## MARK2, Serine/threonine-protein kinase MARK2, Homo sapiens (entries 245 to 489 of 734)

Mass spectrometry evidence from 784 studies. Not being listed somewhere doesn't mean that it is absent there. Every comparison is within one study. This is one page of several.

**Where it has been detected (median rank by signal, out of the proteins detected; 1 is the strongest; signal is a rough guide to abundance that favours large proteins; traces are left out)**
cultured adipocytes — rank 2700 of 6000 (1 study)
neural stem cells — rank 3200 of 8400 (2 studies, 2800 to 3700)
RCC4 cells — rank 2800 of 6300 (1 study)
HL-60 cells — rank 2700 of 5700 (3 studies, 1700 to 2800)
Huh7 cells — rank 3100 of 7600 (7 studies, 2800 to 3600)
U251 cells — rank 2900 of 6600 (2 studies, 2400 to 3300)
epidermis of skin equivalent — rank 2100 of 3700 (1 study)
iPSC-derived astrocytes (Homo sapiens with JC polyomavirus) — rank 3100 of 7600 (1 study)
QH cells — rank 2100 of 3500 (1 study)
THP-1 macrophages — rank 2600 of 5200 (8 studies, middle half 1900 to 2900)
parietal cortex — rank 2200 of 3700 (1 study)
honeycomb cyst airway — rank 2100 of 3500 (1 study)
HUVEC-CS cells — rank 2700 of 5900 (1 study)
liver sinusoidal endothelial cells — rank 3000 of 6800 (1 study)
pancreas — rank 2800 of 6200 (3 studies, 1900 to 3000)
PC-3 cells — rank 3000 of 7200 (6 studies, 1700 to 3700)
cerebellum — rank 2200 of 3700 (2 studies)
CD3+ T cells — rank 2000 of 3100 (1 study)
HEL92.1.7 cells — rank 2700 of 5800 (1 study)
LPS141 cells — rank 2900 of 6600 (1 study)
HFFF2 cells — rank 2900 of 6700 (1 study)
RKO cells — rank 3100 of 7100 (4 studies, 1500 to 4300)
K562 cells — rank 3000 of 7000 (15 studies, middle half 2300 to 3600)
NB4 cells — rank 2800 of 6000 (1 study)
MOLM-13 cells — rank 2500 of 4800 (4 studies, 1600 to 4200)
SCaBER cells — rank 2700 of 5400 (1 study)
Kasumi-1 cells — rank 2600 of 5000 (2 studies, 2200 to 3000)
RERF-LC-KJ cells — rank 2100 of 3300 (1 study)
OVCAR-3 cells — rank 3400 of 8700 (2 studies, 3000 to 3800)
OV81.2 cells — rank 3100 of 7200 (1 study)
Calu-3 cells (Homo sapiens with Severe acute respiratory syndrome coronavirus 2) — rank 3200 of 7400 (4 studies, 1300 to 3900)
substantia nigra — rank 2600 of 5000 (2 studies, 2500 to 2700)
pancreatic cancer cells — rank 3100 of 7000 (2 studies, 1800 to 4400)
PLB-985 cells — rank 2800 of 5900 (1 study)
UT-7 cells — rank 2800 of 5900 (1 study)
adipose tissue mast cells — rank 2000 of 3000 (1 study)
fibroblasts (Homo sapiens with Human betaherpesvirus 5) — rank 3100 of 6900 (1 study)
T-REx-293 cells — rank 3100 of 7100 (2 studies, 2900 to 3400)
CD4+ T cells — rank 3300 of 7700 (2 studies, 2600 to 3900)
macrophages — rank 2300 of 3900 (1 study)
MM6 cells — rank 2900 of 5900 (1 study)
hepatic stellate cells — rank 3000 of 6400 (1 study)
monocytes — rank 2300 of 3900 (1 study)
OCI-AML3 cells — rank 2900 of 6000 (1 study)
HFF-1 cells (Homo sapiens with Human betaherpesvirus 5) — rank 2700 of 5100 (1 study)
SD-1 cells — rank 2800 of 5700 (1 study)
mesangial cells — rank 3100 of 6800 (1 study)
iPSC-derived cortical neurons — rank 2800 of 5500 (2 studies, 1300 to 4300)
LP-1 cells — rank 3400 of 8100 (1 study)
THP-1 cells — rank 2900 of 5900 (12 studies, middle half 2400 to 3200)
A-498 cells — rank 3300 of 7400 (1 study)
lung tumor — rank 3100 of 6600 (3 studies, 2900 to 3500)
HCCLM3 cells — rank 2900 of 5800 (1 study)
A375 cells — rank 3000 of 6200 (10 studies, middle half 2700 to 3400)
tonsil — rank 2700 of 5000 (1 study)
EGI-1 cells — rank 2900 of 5800 (1 study)
glioma stem cells — rank 3500 of 8500 (2 studies, 2700 to 4300)
colorectal adenoma — rank 2800 of 5200 (2 studies, 2600 to 2900)
Jurkat cells — rank 3300 of 7600 (6 studies, 2000 to 4100)
ML-2 cells — rank 2900 of 5800 (1 study)
OCI-AML2 cells — rank 3000 of 6100 (1 study)
spleen — rank 2200 of 3200 (1 study)
HFFF-TERT fibroblasts (Homo sapiens with Vaccinia virus) — rank 3200 of 6900 (2 studies, 3000 to 3400)
medulloblastoma — rank 3400 of 7700 (2 studies, 3100 to 3600)
low-density neutrophils — rank 2200 of 3200 (1 study)
NCI-H1975 cells — rank 3400 of 7900 (1 study)
skin — rank 2600 of 4700 (5 studies, 1800 to 3300)
MV4-11 cells — rank 3200 of 6700 (5 studies, 2700 to 4400)
pancreatic neuroendocrine neoplasm — rank 3200 of 7000 (1 study)
MEG-01 cells — rank 3300 of 7300 (2 studies, 2300 to 4400)
Burkitt lymphoma tumor — rank 2700 of 4900 (1 study)
myocardium — rank 3000 of 6000 (1 study)
CD8+ CAR-T cells — rank 3100 of 6400 (1 study)
mammary epithelial and breast cancer cell lines — rank 2600 of 4300 (1 study)
HFFF-TERT fibroblasts (Homo sapiens with human cytomegalovirus) — rank 3300 of 7300 (1 study)
HFFF-TERT fibroblasts — rank 3200 of 6900 (2 studies, 3000 to 3500)
SK-N-SH cells (Homo sapiens with Severe acute respiratory syndrome coronavirus 2) — rank 2700 of 4600 (1 study)
SEM cells — rank 3500 of 8100 (1 study)
OCI-AML5 cells — rank 3000 of 5900 (1 study)
CD4+CCR6+ T cells — rank 2800 of 5000 (1 study)
iPSC-derived myoblasts — rank 3000 of 5700 (1 study)
monocyte-derived macrophages — rank 3000 of 5700 (3 studies, 2400 to 3800)
germinal vesicle oocytes — rank 3100 of 6000 (1 study)
kidney — rank 3200 of 6400 (1 study)
BxPC-3 cells — rank 2300 of 3400 (2 studies)
A375R cells — rank 3000 of 5600 (1 study)
skeletal muscle — rank 2800 of 5100 (1 study)
neuroblastoma cells — rank 2400 of 3800 (1 study)
ABC-1 cells — rank 2300 of 3300 (1 study)
T24 cells — rank 3500 of 7700 (2 studies, 3400 to 3500)
Mono-Mac-6 cells — rank 3100 of 6000 (1 study)
dermal microvascular endothelial cells — rank 3200 of 6700 (2 studies, 3100 to 3400)
BT40 cells — rank 2700 of 4600 (1 study)
placenta barrier model — rank 3300 of 7000 (1 study)
oral squamous cell carcinoma — rank 2700 of 4600 (1 study)
MM.1S cells — rank 3000 of 5600 (6 studies, 1600 to 4200)
patient-derived tumoroids — rank 3300 of 6600 (1 study)
RS4;11 cells — rank 3100 of 5800 (1 study)
SIG-M5 cells — rank 3100 of 5800 (1 study)
MD55A3 cells — rank 3500 of 7700 (1 study)
ME-1 cells — rank 3100 of 5800 (1 study)
LNCaP cells — rank 3100 of 6000 (5 studies, 2200 to 3400)
hTERT RPE-1 cells — rank 3600 of 7800 (2 studies, 2800 to 4300)
SW1463 cells — rank 3800 of 8600 (1 study)
WM239A cells — rank 3400 of 7200 (1 study)
mature monocyte-derived dendritic cells (Homo sapiens with human herpesvirus 2) — rank 2500 of 3800 (1 study)
adrenal gland — rank 3400 of 6900 (2 studies, 3200 to 3600)
cervical squamous cell carcinoma cells — rank 3200 of 6300 (1 study)
hESC-derived organoids — rank 3400 of 7200 (1 study)
MIA PaCa-2 cells — rank 3300 of 6500 (6 studies, 2300 to 4400)
EA.hy926 cells — rank 3600 of 7900 (2 studies, 3100 to 4100)
22Rv1 cells — rank 3000 of 5600 (4 studies, 1900 to 3500)
iPSC-derived neuronal cells — rank 3600 of 7600 (1 study)
EOL-1 cells — rank 3100 of 5900 (1 study)
anterior lens capsule — rank 3000 of 5500 (1 study)
coronary artery smooth muscle cells — rank 2600 of 4000 (1 study)
H460 cells — rank 3300 of 6500 (1 study)
dermal fibroblasts — rank 3200 of 6200 (4 studies, 2600 to 4000)
A549 cells (Homo sapiens with Influenza B virus) — rank 3000 of 5300 (1 study)
kidney endothelial cells — rank 3800 of 8500 (1 study)
SNU-C5 cells (Homo sapiens with Escherichia coli) — rank 3900 of 9100 (1 study)
brain organoids (Homo sapiens with Oropouche virus) — rank 3000 of 5200 (1 study)
ChiPS4 cells — rank 2600 of 3900 (1 study)
colon cancer cells — rank 3200 of 6100 (1 study)
stratum corneum — rank 2500 of 3500 (1 study)
LGG275 astrocytoma cells — rank 3000 of 5300 (1 study)
trophoblast stem cells — rank 3000 of 5200 (2 studies, 2300 to 3700)
skin tumor — rank 3400 of 6500 (1 study)
bone marrow mesenchymal stromal cells — rank 3200 of 5800 (1 study)
HK-2 cells (Homo sapiens with Severe acute respiratory syndrome coronavirus 2) — rank 2800 of 4300 (1 study)
iPSC-derived midbrain progenitor cells — rank 3400 of 6700 (1 study)
synovial membrane — rank 3500 of 7000 (1 study)
valve interstitial cells — rank 3700 of 7600 (1 study)
frontal cortex — rank 2600 of 3700 (3 studies, 2300 to 2600)
microglia — rank 3600 of 7200 (1 study)
A549 cells (Homo sapiens with Human adenovirus C serotype 5) — rank 3200 of 5600 (1 study)
Calu-3 cells — rank 3700 of 7400 (2 studies, 3500 to 3800)
liver spheroids — rank 3300 of 5900 (1 study)
monocyte-derived mature dendritic cells (Homo sapiens with Human alphaherpesvirus 2) — rank 2700 of 3900 (1 study)
MDA-MB-231-LM2 cells — rank 3200 of 5600 (1 study)
head and neck squamous cell carcinoma tumor — rank 4100 of 9200 (1 study)
cardiac endothelial cells — rank 3900 of 8400 (1 study)
BLM cells — rank 3800 of 7700 (1 study)
lung endothelial cells — rank 4000 of 8500 (1 study)
SK-MEL-147 cells — rank 3800 of 8000 (1 study)
iPSC-derived astrocytes — rank 3600 of 6900 (3 studies, 3400 to 3700)
liver metastasis — rank 3600 of 7000 (1 study)
Huh7 cells (Homo sapiens with SARS coronavirus) — rank 3500 of 6500 (1 study)
MEL202 R625G-DEG cells — rank 3800 of 7900 (1 study)
exocrine pancreas — rank 3300 of 5800 (2 studies, 2600 to 4000)
LS174T cells — rank 3400 of 6000 (1 study)
trophectoderm-like cells — rank 4000 of 8600 (1 study)
leukemic stem/progenitor cells — rank 3800 of 7800 (1 study)
AC16 cells — rank 3500 of 6500 (2 studies, 3200 to 3800)
right atrium — rank 3200 of 5300 (1 study)
iPSC-derived cardiomyocytes — rank 3400 of 6000 (3 studies, 1800 to 3400)
glioblastoma cells — rank 3700 of 7200 (3 studies, 3500 to 4400)
HMC3 cells — rank 3900 of 8100 (2 studies, 3300 to 4600)
AML cells — rank 3400 of 6000 (3 studies, 2200 to 3800)
sperm — rank 3600 of 6800 (2 studies, 2600 to 4600)
SNU-C5 cells — rank 3900 of 8000 (1 study)
Hs 578T cells — rank 3300 of 5600 (2 studies, 3000 to 3600)
cardiac fibroblasts — rank 2800 of 3900 (1 study)
U937 cells — rank 3400 of 5800 (3 studies, 2400 to 3400)
OV231 cells — rank 3700 of 7200 (1 study)
NCI-H2030 cells — rank 3300 of 5600 (2 studies, 2700 to 3900)
brain endothelial cells — rank 4100 of 8500 (1 study)
brain microvascular endothelial cells — rank 3500 of 6300 (2 studies, 1700 to 5400)
prostate cancer cells — rank 4100 of 8400 (2 studies, 3700 to 4500)
pancreatic islets — rank 3000 of 4700 (3 studies, 1500 to 3600)
blastocyst — rank 3400 of 5800 (1 study)
left atrium — rank 3200 of 5300 (1 study)
aortic smooth muscle cells — rank 3200 of 5300 (1 study)
fibroblasts (Homo sapiens with human cytomegalovirus) — rank 3600 of 6600 (1 study)
HUVEC — rank 3900 of 7500 (4 studies, 2000 to 4500)
GSC456 glioblastoma stem cells — rank 3700 of 7000 (1 study)
1BR3-hTERT cells — rank 3800 of 7400 (1 study)
hCMEC/D3 cells — rank 3300 of 5500 (2 studies, 1400 to 5200)
exocrine pancreas parenchyma — rank 3400 of 5900 (1 study)
H1299 cells — rank 3900 of 7500 (2 studies, 2500 to 5300)
HPNE cells — rank 3200 of 4900 (1 study)
heart left ventricle — rank 3700 of 6800 (2 studies, 3300 to 4100)
SK-OV-3 cells — rank 3100 of 4800 (1 study)
lymphoma cell lines — rank 4300 of 9100 (1 study)
U2OS cells — rank 3700 of 6700 (11 studies, middle half 2600 to 3800)
A431 cells — rank 4100 of 8000 (2 studies, 3900 to 4200)
differentiated neural progenitor cells — rank 3500 of 5900 (1 study)
nasal epithelium ALI culture (Homo sapiens with Severe acute respiratory syndrome coronavirus 2) — rank 3000 of 4300 (1 study)
induced hepatocytes — rank 3500 of 5900 (1 study)
HepG2 cells — rank 4100 of 7800 (11 studies, middle half 3400 to 4600)
vertebra bone marrow — rank 3400 of 5400 (1 study)
melanoma — rank 4000 of 7400 (2 studies, 3200 to 4700)
SK-MEL-239 cells — rank 3200 of 4700 (1 study)
KURAMOCHI cells — rank 3300 of 5100 (1 study)
cholangiocytes — rank 4000 of 7500 (1 study)
RC-K8 cells — rank 4100 of 7800 (1 study)
aortic endothelial cells — rank 4300 of 8600 (1 study)
kidney tubules — rank 3300 of 5000 (1 study)
mobilized peripheral blood CD34+ cells — rank 4300 of 8300 (1 study)
liver endothelial cells — rank 4300 of 8400 (1 study)
143B cells — rank 3100 of 4500 (1 study)
jejunal mucosa — rank 3800 of 6400 (1 study)
iPSC-derived midbrain dopaminergic neurons — rank 3900 of 6800 (2 studies, 3300 to 4400)
NCI-H292 cells — rank 3600 of 6000 (1 study)
pelvis bone marrow — rank 3500 of 5500 (1 study)
jejunal enteroids — rank 3900 of 6700 (1 study)
SK-MEL-2 cells — rank 3800 of 6600 (1 study)
PL-21 cells — rank 3600 of 5700 (1 study)
lentoid bodies — rank 4400 of 8700 (1 study)
blood outgrowth endothelial cells — rank 4300 of 8300 (1 study)
left ventricle — rank 3900 of 6700 (2 studies, 3800 to 4000)
PANC-1 cells — rank 4100 of 7200 (4 studies, 2000 to 4600)
A2780 cells — rank 4200 of 7600 (2 studies, 3500 to 4900)
tumor pericytes — rank 3600 of 5600 (1 study)
IGROV1 cells — rank 3500 of 5200 (1 study)
CaOV3 cells — rank 3500 of 5000 (1 study)
cultured breast cell line — rank 4200 of 6900 (1 study)
AGS cells — rank 4000 of 6500 (2 studies, 3700 to 4400)
Flp-In 293 cells — rank 4400 of 7700 (1 study)
HEK293 Flp-In cells — rank 4700 of 8400 (1 study)
iPSC-derived macrophages — rank 4900 of 9100 (1 study)
articular chondrocytes — rank 4300 of 7200 (1 study)
foreskin fibroblasts — rank 4300 of 7200 (1 study)
peripheral blood leukemia cells — rank 3900 of 5600 (1 study)
interventricular septum — rank 3800 of 5400 (1 study)
QBI-293 cells — rank 4300 of 7000 (1 study)
MelJuSo cells — rank 4200 of 6700 (1 study)
endothelial colony forming cells — rank 4700 of 8300 (1 study)
PEO1 cells — rank 4100 of 6300 (1 study)
embryoid bodies — rank 4400 of 7200 (1 study)
granulosa cells — rank 4000 of 5700 (1 study)
DAOY cells — rank 4400 of 7000 (1 study)
neural progenitor cells — rank 4600 of 7500 (2 studies, 4600 to 4700)
synovial fibroblasts — rank 4200 of 6000 (1 study)
umbilical vein endothelial cells — rank 4400 of 6500 (1 study)
iPSC-derived endothelial cells — rank 4600 of 6700 (1 study)
HMy2.C1R cells — rank 5100 of 7700 (1 study)
mammary xenograft tumor (Homo sapiens with Mus musculus) — rank 5500 of 8300 (1 study)

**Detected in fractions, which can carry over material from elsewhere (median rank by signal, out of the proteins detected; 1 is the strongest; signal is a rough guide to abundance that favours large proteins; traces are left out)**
A549 cells, early endosomes (Homo sapiens with Influenza A virus) — rank 99 of 7400 (1 study)
A549 cells, late endosomes (Homo sapiens with Influenza A virus) — rank 230 of 7200 (1 study)
T47D cells, mitochondria — rank 320 of 2100 (1 study)
HEK293T cells, extracellular vesicles — rank 470 of 4200 (1 study)
SK-BR-3 cells, membranes — rank 550 of 2500 (1 study)
angular gyrus, sarkosyl-insoluble fraction — rank 990 of 7500 (1 study)
cerebral cortex, sarkosyl-insoluble fraction — rank 520 of 1800 (1 study)